SAMC1 – S-adenosylmethionine carrier 1, chloroplastic/mitochondrial, Arabidopsis thaliana [Q94AG6]

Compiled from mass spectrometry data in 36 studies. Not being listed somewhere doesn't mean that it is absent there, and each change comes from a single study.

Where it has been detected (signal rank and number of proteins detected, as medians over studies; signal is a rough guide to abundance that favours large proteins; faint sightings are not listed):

rosette — #1600 of 3800 (3 studies, 880 to 1900)
seed — #2300 of 7800 (1 study)
seedling — #1600 of 3800 (10 studies, middle half 1500 to 1800)
shoot — #1800 of 4400 (5 studies, 1000 to 2900)
dry seed — #1400 of 2800 (1 study)
leaf — #1500 of 2600 (8 studies, middle half 1100 to 1600)
whole plant — #1900 of 4500 (4 studies, 1200 to 2300)
seedling (Arabidopsis thaliana with Actinacidiphila cocklensis) — #1500 of 2400 (1 study)
seedling (Arabidopsis thaliana with Actinacidiphila bryophytorum) — #1600 of 2400 (1 study)
leaf epidermis (Arabidopsis thaliana with Fusarium graminearum) — #2500 of 3600 (1 study)
root — #3400 of 5500 (2 studies, 2800 to 3900)

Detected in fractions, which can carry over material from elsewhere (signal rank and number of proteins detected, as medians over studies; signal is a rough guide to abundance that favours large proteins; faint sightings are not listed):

chloroplasts — #850 of 3700 (1 study)
shoot, thylakoids — #750 of 2600 (1 study)
root, plasma membrane — #1400 of 4800 (1 study)

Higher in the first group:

carbon starvation vs control with carbon, in atg7 knockout — Arabidopsis thaliana plants — 6.9× (n=4)
carbon starvation vs control with carbon, in atg8 nine-gene mutant — Arabidopsis thaliana plants — quantified only in atg8 carbon starvation (n=4)

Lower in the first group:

150 mM NaCl for 2 days vs untreated, in Col-0 — seedlings of Arabidopsis thaliana Col-0 — 3.2× (n=3)
nitrogen starvation vs control with nitrogen — Arabidopsis thaliana Col-0 plants — 14× (n=4)
nitrogen starvation vs control with nitrogen, in atg5 knockout — Arabidopsis thaliana plants — 4.6× (n=4)
nitrogen starvation vs control with nitrogen, in atg8 nine-gene mutant — Arabidopsis thaliana plants — 1.8× (n=4)